Saccharomyces cerevisiae Protein NNF2 (NNF2)

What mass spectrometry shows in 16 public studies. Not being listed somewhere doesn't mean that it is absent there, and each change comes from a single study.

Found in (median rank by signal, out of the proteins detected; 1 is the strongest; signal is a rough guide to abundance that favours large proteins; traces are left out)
cultured cells; #2200 of 3700 (10 studies, middle half 1800 to 2300)

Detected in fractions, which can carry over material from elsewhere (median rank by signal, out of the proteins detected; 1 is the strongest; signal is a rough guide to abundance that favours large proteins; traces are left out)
cultured cells, ER membranes, Rtn1 immunoisolation; #100 of 1600 (1 study)
cultured cells, ER membranes, Elo3 immunoisolation; #140 of 2100 (1 study)
cultured cells, carbonate-washed membranes; #420 of 2900 (1 study)
cultured cells, nucleus; #1000 of 3400 (1 study)

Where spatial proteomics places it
endoplasmic reticulum; yeast cells

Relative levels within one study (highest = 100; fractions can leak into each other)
fractions of cultured cells: ER membranes, Rtn1 immunoisolation 100, carbonate-washed membranes 16, crude membranes 6, whole 3

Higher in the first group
oleate vs glucose as carbon source, in whole cells of Saccharomyces cerevisiae strain BY4741: 1.8× (n=4)

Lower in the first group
nitrogen limitation (C/N 50) vs carbon limitation, in Saccharomyces cerevisiae chemostat cultures at dilution rate 0.2 per hour: 1.3× (n=2)

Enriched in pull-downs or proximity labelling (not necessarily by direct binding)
Pwp2-GFP pull-down vs GFP alone, both with b2-DHFR clogger induced, in GFP-Trap pull-downs from baker's yeast cells: 5.4× (n=4)

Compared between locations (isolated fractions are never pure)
Elo3-isolated ER membranes vs whole cell lysate, in Saccharomyces cerevisiae cells expressing Elo3 bait grown in SCD complete medium: 22× higher (n=3)
Rtn1-isolated ER membranes vs whole cell lysate, in Saccharomyces cerevisiae cells expressing Rtn1 bait grown in SCD complete medium: 20× higher (n=3)

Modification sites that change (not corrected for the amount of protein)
S437 phosphorylation (P53253): rapamycin for 1 h vs untreated, in npr1 deletion cells, in Saccharomyces cerevisiae cells grown in synthetic dextrose complete medium: 1.5× higher (n=3)
S522 phosphorylation (P53253): nitrogen starvation vs exponential growth, wild type, in Saccharomyces cerevisiae wild-type cells grown in synthetic dextrose complete medium: 4.6× higher (n=6)
S525 phosphorylation (P53253): nitrogen starvation vs exponential growth, wild type, in Saccharomyces cerevisiae wild-type cells grown in synthetic dextrose complete medium: 3× higher (n=6)
T518 phosphorylation (P53253): nitrogen starvation vs exponential growth, wild type, in Saccharomyces cerevisiae wild-type cells grown in synthetic dextrose complete medium: 1.6× lower (n=6)